5'-deoxynucleotidase HDDC2 (Hddc2) in Rattus norvegicus

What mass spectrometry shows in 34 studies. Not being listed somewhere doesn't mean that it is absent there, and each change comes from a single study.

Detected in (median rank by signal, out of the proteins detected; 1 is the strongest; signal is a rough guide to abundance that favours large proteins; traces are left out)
cerebrospinal fluid: #530 of 990 (1 study)
kidney tubules: #1300 of 5900 (1 study)
brain: #1600 of 5400 (2 studies, 1200 to 2000)
right atrium: #1800 of 5700 (1 study)
glomerulus: #1900 of 6200 (1 study)
heart: #1700 of 4500 (6 studies, 1300 to 3100)
left atrium: #1900 of 5600 (1 study)
heart primordium: #2200 of 7200 (1 study)
PC12 cells: #1700 of 3900 (1 study)
right ventricle: #2000 of 5300 (1 study)
left ventricle: #2000 of 5400 (1 study)
primitive heart tube: #2400 of 7100 (1 study)
heart left ventricle: #1700 of 3300 (2 studies, 1500 to 1900)
cardiac fibroblasts: #1700 of 2800 (1 study)
cardiomyocytes: #2100 of 4000 (3 studies, 1900 to 3700)
lung: #3100 of 7600 (2 studies, 3000 to 3200)
medial prefrontal cortex: #2400 of 4500 (1 study)
testis: #2400 of 4400 (2 studies, 1700 to 3100)
trigeminal ganglion: #2600 of 4800 (1 study)
nucleus accumbens: #2900 of 5900 (2 studies, 2800 to 3100)
hippocampus: #3100 of 6400 (4 studies, 2700 to 4600)
frontal cortex: #3000 of 5800 (2 studies, 1700 to 4300)
kidney: #3400 of 7300 (3 studies, 2000 to 3600)
INS-1E cells: #4200 of 10000 (1 study)
bone marrow mesenchymal stromal cells: #4000 of 7300 (1 study)
cultured neuronal cells: #3900 of 6300 (1 study)
neurointermediate lobe of pituitary: #4600 of 7400 (2 studies, 4500 to 4700)

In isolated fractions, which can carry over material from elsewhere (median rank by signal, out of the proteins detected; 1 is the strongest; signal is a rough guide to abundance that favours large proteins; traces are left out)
INS-1E cells, cytoplasm: #1900 of 6800 (1 study)

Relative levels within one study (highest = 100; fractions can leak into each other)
fractions of INS-1E cells: cytoplasm 100, whole 32, membranes 6

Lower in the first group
colonic epithelial cells isolated from male Wistar Munich rats | bile acid diet (1% w/w, 10 days) vs control diet | 1.3x (n=5)

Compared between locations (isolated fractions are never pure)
Rattus norvegicus | brain vs liver | quantified only in brain (n=3)
Rattus norvegicus INS-1E cells | cytoplasm vs total lysate | 2.3x higher (n=3)
Rattus norvegicus INS-1E cells | membrane fraction vs total lysate | 6x lower (n=3)